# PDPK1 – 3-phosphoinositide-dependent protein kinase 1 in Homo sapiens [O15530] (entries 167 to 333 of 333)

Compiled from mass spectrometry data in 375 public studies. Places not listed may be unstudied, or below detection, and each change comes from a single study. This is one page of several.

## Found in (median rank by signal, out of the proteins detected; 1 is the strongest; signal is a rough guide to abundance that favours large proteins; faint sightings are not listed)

liver — rank 3600 of 6100 (3 studies, 3500 to 3700)
cancer cell lines — rank 3800 of 6600 (1 study)
K562 cells — rank 3900 of 7100 (13 studies, middle half 3600 to 4200)
THP-1 macrophages (Homo sapiens with Vaccinia virus) — rank 4000 of 7200 (1 study)
medulloblastoma — rank 4100 of 7700 (2 studies, 3400 to 4800)
OPM-2 cells — rank 4200 of 8100 (1 study)
HT-1080 cells — rank 4300 of 8500 (2 studies, 3900 to 4800)
HCT116 cells — rank 4000 of 7400 (9 studies, middle half 3600 to 4400)
A375 cells — rank 4200 of 8000 (2 studies, 3200 to 5200)
low-grade serous ovarian carcinoma cell lines — rank 3500 of 5500 (1 study)
SH-SY5Y cells — rank 4300 of 8400 (5 studies, 2400 to 4900)
hTERT RPE-1 cells — rank 4200 of 7800 (2 studies, 3600 to 4800)
Calu-3 cells — rank 4100 of 7400 (2 studies, 3300 to 4900)
SEM cells — rank 4300 of 8100 (1 study)
DKFZ-BT40 cells — rank 3600 of 5600 (1 study)
T24 cells — rank 4200 of 7700 (2 studies, 2800 to 5600)
CD4+CCR6- T cells — rank 3400 of 5000 (1 study)
EGI-1 cells — rank 3600 of 5800 (1 study)
HEK293T cells — rank 4200 of 7700 (10 studies, middle half 3500 to 4400)
QBI-293 cells — rank 4000 of 7000 (1 study)
EA.hy926 cells — rank 4300 of 7900 (2 studies, 3900 to 4700)
T cells — rank 3500 of 5300 (2 studies)
NCI-H660 cells — rank 4700 of 9500 (1 study)
BJ-5ta cells — rank 3900 of 6400 (1 study)
iPSC-derived midbrain dopaminergic neurons — rank 4000 of 6800 (2 studies, 3800 to 4300)
HMC3 cells — rank 4400 of 8200 (1 study)
A673 cells — rank 3900 of 6300 (1 study)
skeletal muscle — rank 3500 of 5100 (1 study)
HEK293 cells — rank 4300 of 7500 (15 studies, middle half 3600 to 4900)
ARPE-19 cells — rank 4500 of 8300 (1 study)
blood outgrowth endothelial cells — rank 4500 of 8300 (1 study)
midbrain organoids — rank 3900 of 6300 (1 study)
THP-1 macrophages — rank 3700 of 5600 (3 studies, 3300 to 4000)
synovial membrane — rank 4200 of 7000 (1 study)
adrenal gland — rank 4200 of 6900 (2 studies, 3800 to 4500)
liver metastasis — rank 4200 of 7000 (1 study)
cholangiocytes — rank 4300 of 7500 (1 study)
cultured breast cell line — rank 4200 of 6900 (1 study)
H460 cells — rank 4100 of 6500 (1 study)
fibroblasts (Homo sapiens with human cytomegalovirus) — rank 4100 of 6600 (1 study)
iPSC-derived macrophages — rank 4300 of 7200 (2 studies, 3400 to 5100)
H441 cells — rank 4400 of 7700 (2 studies, 4400 to 4500)
DKFZ-BT66 cells — rank 3800 of 5700 (1 study)
intestinal organoid monolayers (Homo sapiens with microbial community) — rank 4000 of 6300 (1 study)
SK-BR-3 cells — rank 3800 of 5700 (2 studies, 3600 to 4000)
iPSC-derived cardiomyocytes — rank 4100 of 6500 (3 studies, 3800 to 5100)
umbilical vein endothelial cells — rank 4100 of 6500 (1 study)
1BR3-hTERT cells — rank 4400 of 7400 (1 study)
endothelial colony forming cells — rank 4700 of 8300 (1 study)
VL-17A cells — rank 4000 of 6100 (1 study)
glioma stem cells — rank 4800 of 8500 (2 studies, 4100 to 5400)
prostate cancer cells — rank 5100 of 9600 (1 study)
thoracic aorta — rank 4300 of 6800 (1 study)
pancreatic neuroendocrine neoplasm — rank 4400 of 7000 (1 study)
BT-20 cells — rank 4700 of 8100 (1 study)
OVCAR-8 cells — rank 4100 of 6000 (1 study)
myocardium — rank 4000 of 6000 (1 study)
Flp-In T-REx 293 cells — rank 4800 of 8300 (1 study)
left ventricle — rank 4300 of 6700 (2 studies, 4100 to 4600)
HT-29 cells — rank 5000 of 9100 (3 studies, 4600 to 5100)
SUM159PT cells — rank 4200 of 6400 (1 study)
ovarian tumor — rank 5000 of 8900 (1 study)
Flp-In 293 cells — rank 4600 of 7700 (1 study)
differentiated neural progenitor cells — rank 4100 of 5900 (1 study)
cerebral organoids — rank 4500 of 7200 (2 studies, 3800 to 5200)
cardiac endothelial cells — rank 4900 of 8400 (1 study)
metastatic pancreatic ductal adenocarcinoma tumor — rank 4500 of 7000 (1 study)
leukemic stem/progenitor cells — rank 4700 of 7800 (1 study)
LPS141 cells — rank 4400 of 6600 (1 study)
N/TERT-1 keratinocytes — rank 4500 of 6900 (1 study)
Ramos cells — rank 4500 of 6800 (1 study)
AC16 cells — rank 4400 of 6500 (2 studies, 4300 to 4500)
BE(2)-C cells — rank 4700 of 7400 (1 study)
U1 cells (Homo sapiens with Human immunodeficiency virus 1) — rank 4400 of 6400 (1 study)
liver endothelial cells — rank 5000 of 8400 (1 study)
kidney endothelial cells — rank 5000 of 8500 (1 study)
induced pluripotent stem cells — rank 4900 of 7900 (6 studies, 3600 to 5300)
K029A cells — rank 4300 of 6300 (1 study)
articular chondrocytes — rank 4700 of 7200 (1 study)
lung endothelial cells — rank 5100 of 8500 (1 study)
HAP1 cells — rank 4700 of 7400 (6 studies, 3100 to 4900)
MV4-11 cells — rank 4900 of 8100 (2 studies, 3800 to 6100)
MelJuSo cells — rank 4500 of 6700 (1 study)
LX-2 cells — rank 4800 of 7300 (2 studies, 4600 to 4900)
U937 cells — rank 4600 of 6800 (2 studies, 4500 to 4800)
aortic endothelial cells — rank 5200 of 8600 (1 study)
MFM223 and MDA-MB-231 cells — rank 4700 of 6900 (1 study)
brain endothelial cells — rank 5200 of 8500 (1 study)
MIA PaCa-2 cells — rank 5000 of 7700 (2 studies, 4500 to 5600)
PANC-1 cells — rank 5200 of 8200 (2 studies, 5100 to 5300)
head and neck squamous cell carcinoma tumor — rank 5600 of 9200 (1 study)
T-REx-293 cells — rank 5500 of 8900 (1 study)
mobilized peripheral blood CD34+ cells — rank 5400 of 8300 (1 study)
HUVEC — rank 5400 of 8500 (3 studies, 4200 to 6100)
LP-1 cells — rank 5300 of 8100 (1 study)
trophectoderm-like cells — rank 5600 of 8600 (1 study)
HEK293 Flp-In cells — rank 5600 of 8400 (1 study)

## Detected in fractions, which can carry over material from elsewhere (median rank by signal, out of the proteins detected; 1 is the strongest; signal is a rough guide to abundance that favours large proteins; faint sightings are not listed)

angular gyrus, sarkosyl-insoluble fraction — rank 970 of 7500 (1 study)

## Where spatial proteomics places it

cytosol — NCI-H727 cells, HEK293 cells, SGBS adipocytes, A549 cells

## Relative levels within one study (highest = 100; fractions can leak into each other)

SK-BR-3 cells 100, LCC2 cells 93, HCC70 cells 84, MCF7 cells 82, down to HCC1569 cells 55
SUM185PE cells 100, MDA-MB-453 cells 90, HCC1599 cells 67, MDA-MB-231 cells 65, down to MDA-MB-468 cells 49
HepG2 cells 100, SNU-182 cells 61, HLF cells 57, SNU-387 cells 53, down to HuH-6 cells 16
HepG2 cells 100, SNU-182 cells 61, HLF cells 57, SNU-387 cells 53, down to Huh-6 cells 16

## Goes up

triple-negative breast tumor vs matched adjacent non-tumor tissue — surgically resected breast tissue from patients with triple-negative breast cancer — 1.6× (n=9)
14 days of differentiation (PBS) vs undifferentiated — human neural stem cells differentiated in culture for 14 days vs human neural stem cells in culture — 1.8× (n=3)
AAV5 triple transfection (72 h) vs mock transfection — human FreeStyle 293-F (HEK293) suspension cells — 1.5× (n=3)
PSTK knockout vs wild type — human HT-1080 cells — 1.8× (n=5)
PSTK knockout vs wild type, both treated with BSO — human HT-1080 cells — 1.7× (n=5)
Ngn2-induced neurons (18 days) vs hiPSCs — human hiPSC-derived Ngn2-induced neurons vs human hiPSCs — 9.3× (n=2)
day 1 vs day 0 of neuronal differentiation — H9 human embryonic stem cells differentiating into induced neurons by NGN2 induction — 1.3× (n=2)
day 2 vs day 0 of neuronal differentiation — H9 human embryonic stem cells differentiating into induced neurons by NGN2 induction — 2× (n=2)
day 4 vs day 0 of neuronal differentiation — H9 human embryonic stem cells differentiating into induced neurons by NGN2 induction — 3.7× (n=2)
day 6 vs day 0 of neuronal differentiation — H9 human embryonic stem cells differentiating into induced neurons by NGN2 induction — 3.5× (n=2); this study has 3 more such comparisons
9 days of differentiation vs undifferentiated iPSCs — human iPSC-derived NGN2-induced glial-free excitatory neurons (igNeurons) differentiated from iPSCs — 7.1× (n=3)
day 40 neurons vs undifferentiated iPSCs — human iPSC-derived NGN2-induced glial-free excitatory neurons (igNeurons) differentiated from iPSCs — 4.1× (n=3)
day 7 of neuronal induction vs undifferentiated iPSCs — human iPSC-derived cells carrying doxycycline-inducible NGN2, cultured feeder-free — 4.5× (n=3)
day 14 of neuronal induction vs undifferentiated iPSCs — human iPSC-derived cells carrying doxycycline-inducible NGN2, cultured feeder-free — 5× (n=3)
iPSC-derived endothelial cells (day 21) vs undifferentiated iPSCs — human iPSC-derived endothelial cells vs human induced pluripotent stem cells — 2.8× (n=3)
day 17 of differentiation vs day 0 — human induced pluripotent stem cells differentiated into keratinocytes in culture — 1.7× (n=5)
day 3 of neuronal differentiation vs undifferentiated iPSCs — human KOLF2.1J iPSCs differentiated into neurons in culture — 2.3× (n=5)
day 7 of neuronal differentiation vs undifferentiated iPSCs — human KOLF2.1J iPSCs differentiated into neurons in culture — 7× (n=5)
day 10 of neuronal differentiation vs undifferentiated iPSCs — human KOLF2.1J iPSCs differentiated into neurons in culture — 8.5× (n=5)
day 14 of neuronal differentiation vs undifferentiated iPSCs — human KOLF2.1J iPSCs differentiated into neurons in culture — 6.3× (n=5); this study has 2 more such comparisons
day 4 of differentiation vs day 0 iPSCs — human Ff-I01 iPSCs differentiated into hepatocyte-like cells in 2D culture — 1.8× (n=2)
day 11 of differentiation vs day 0 iPSCs — human Ff-I01 iPSCs differentiated into hepatocyte-like cells in 2D culture — 1.4× (n=3)
day 13 of differentiation vs day 0 iPSCs — human Ff-I01 iPSCs differentiated into hepatocyte-like cells in 2D culture — 1.5× (n=3)
day 21 of differentiation vs day 0 iPSCs — human Ff-I01 iPSCs differentiated into hepatocyte-like cells in 2D culture — 1.5× (n=3)
day 15 of differentiation vs day 0, wild type — human LUHMES cells differentiated towards neurons in culture — 2.5× (n=3)
palbociclib (7 days) vs DMSO, in serum-containing medium — human MDA-MB-231 breast cancer cells — 1.4× (n=2)
palbociclib (7 days) vs DMSO, serum-free medium for the last 24 h — human MDA-MB-231 breast cancer cells — 1.4× (n=3)
day 8 vs day 0 of neuronal induction, 2D culture — human ReNcell neural stem cells differentiated into neurons — 1.5× (n=2)
day 18 vs day 0 of neuronal induction, 3D culture — human ReNcell neural stem cells differentiated into neurons — 1.4× (n=2)
differentiated vs undifferentiated, wild type — human SH-SY5Y neuroblastoma cells — 1.7× (n=3)
2% DMSO vs N2B27 medium without DMSO — human naive pluripotent stem cells differentiated in 2D culture toward trophectoderm — 1.6×
etoposide-resistant WERI-ETOR vs parental WERI-RB1 — human WERI-RB1 retinoblastoma cells — 1.8× (n=5)

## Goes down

development group (neonates and infants) vs children and adults — brain microvessels isolated from post-mortem human cortex — 2.7× (n=10)
invasive carcinoma vs FOXJ1-negative epithelium — laser-microdissected epithelial cells from human fallopian tube lesions and high-grade serous carcinoma — 1.5× (n=6)
cerebral amyloid angiopathy vs non-demented controls (Braak 0-3) — frontal cortex tissue homogenates from human donors — 2.8× (n=5)
PFN1 overexpression vs empty vector — human NCI-H1299 lung adenocarcinoma cells — 3× (n=3)
DMAG-17 (3 days) vs untreated — proliferative early-passage human IMR90 lung fibroblasts — 2.3× (n=3)
iPSC 201B7 vs parental dermal fibroblasts — human induced pluripotent stem cells 201B7 vs human dermal fibroblasts HDF1388 in culture — 2.5× (n=3)
5 uM brequinar (24 h) vs DMSO — human PaTu-8902 pancreatic cancer cells — 1.4× (n=3)
500 nM brequinar (7 days) vs DMSO — human PaTu-8902 pancreatic cancer cells — 1.5× (n=3)
5 uM brequinar (7 days) vs DMSO — human PaTu-8902 pancreatic cancer cells — 1.7× (n=3)

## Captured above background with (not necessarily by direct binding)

wild-type (0 h) CK1α pull-down vs CK1α knockout — anti-CK1α immunoprecipitates from human cultured cells — 2.1× (n=4)
wild-type (2 h) CK1α pull-down vs CK1α knockout — anti-CK1α immunoprecipitates from human cultured cells — 2.2× (n=4)

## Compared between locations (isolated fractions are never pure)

nucleus vs cytosol, resting cells — Homo sapiens CD4+ T cells — 5.8× lower (n=3)
membrane/organelle fraction vs cytosol, resting cells — Homo sapiens CD4+ T cells — 4.1× lower (n=3)
HepG2 cells vs PH5CH hepatocytes — Homo sapiens — 1.8× higher (n=3)
neurites vs somata, wild-type ZNF804A — Homo sapiens iPSC-derived cortical neurons — 1.9× higher (n=5)
nucleus vs cytosol — human neural stem cells — 1.9× lower (n=4)
hSYN1::dTomato+ neurons vs SOX2::EGFP+ progenitors at day 40 — Homo sapiens — 1.3× higher (n=3)
hSYN1::dTomato+ neurons vs SOX2::EGFP+ progenitors at day 60 — Homo sapiens — 1.3× higher (n=3)

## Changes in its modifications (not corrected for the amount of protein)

S241 phosphorylation (O15530): CT45 siRNA vs control siRNA, carboplatin — human 59M ovarian cancer cells — 2.2× lower (n=4)
S241 phosphorylation (O15530): cisplatin for 24 h vs untreated, V5 control cells — human OVCAR5 ovarian cancer cells — 2.1× lower (n=4)
S241 phosphorylation (O15530): cisplatin for 24 h vs untreated, V5-CT45 cells — human OVCAR5 ovarian cancer cells — 2.3× lower (n=4)
S241 phosphorylation (O15530): vvDD-IL2 vaccinia virus infection vs mock — human PANC-1 pancreatic carcinoma cells — 1.4× lower (n=4)
S241 phosphorylation (O15530): 8 days vs 0 min of differentiation — human pluripotent stem cells differentiating into cerebral organoids — 1.4× higher (n=4)
S25 phosphorylation (O15530): 10% serum (10 min) vs untreated — human cardiac myocytes (HCM) in culture — 4.9× lower (n=4)
S25 phosphorylation (O15530): 10% serum (10 min) vs untreated — human DLD-1 cells — 2.5× lower (n=4)
S25 phosphorylation (O15530): 10% serum (10 min) vs untreated — human HaCaT cells — 16× lower (n=4)
S25 phosphorylation (O15530): 10% serum (10 min) vs untreated — human MIA PaCa-2 cells — 21× lower (n=4)
S25 phosphorylation (O15530): 10% serum (10 min) vs untreated — human ML-1 cells — 1.9× lower (n=4)
S36 phosphorylation (O15530): SCF (30 min) vs untreated — human skin-derived mast cells cultured from skin — quantified only in SCF 30 min (n=3)
S36 phosphorylation (O15530): SCF (30 min) vs untreated — human skin-derived mast cells cultured from foreskin tissue — quantified only in SCF 30 min (n=3)
T245 phosphorylation (O15530): CRP-XL (10 µg/ml, 5 min) vs resting — washed blood platelets from healthy adult volunteers — 1.3× lower (n=5)
T245 phosphorylation (O15530): 8 days vs 0 min of differentiation — human pluripotent stem cells differentiating into cerebral organoids — 1.5× higher (n=4)